## Gnl2 – Nucleolar GTP-binding protein 2 in Cricetulus griseus

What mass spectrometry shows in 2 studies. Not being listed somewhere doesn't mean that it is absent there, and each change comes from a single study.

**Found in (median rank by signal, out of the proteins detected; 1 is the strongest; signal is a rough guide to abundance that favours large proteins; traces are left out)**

CHO-K1GS cells | no. 540 of 4700 (1 study)
CHO-K1 cells | no. 1800 of 5000 (2 studies, 1000 to 2600)

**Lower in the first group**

non-antibody-producing CHO-K1GS cells grown in shake-flask culture; stationary phase (168 h) vs exponential growth phase (96 h): 1.7x (n=4)